# PRPF38A – Pre-mRNA-splicing factor 38A, Bos taurus

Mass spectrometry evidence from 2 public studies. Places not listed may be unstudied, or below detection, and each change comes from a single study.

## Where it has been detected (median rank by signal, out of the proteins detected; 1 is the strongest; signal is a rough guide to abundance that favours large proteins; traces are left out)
- myoblasts	rank 3100 of 4800 (1 study)

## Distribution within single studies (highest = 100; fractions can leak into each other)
- endometrium decellularized extracellular matrix 100, oviduct decellularized extracellular matrix 51, ovarian medulla decellularized extracellular matrix 41

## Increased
- conventional differentiation medium vs undifferentiated myoblasts in myoblast medium, in primary bovine myoblast lines derived from skeletal muscle and expanded in culture: 1.6x (n=2)

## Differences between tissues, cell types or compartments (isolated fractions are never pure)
- endometrium vs oviduct, in Bos taurus decellularized extracellular matrix: 2x higher (n=10)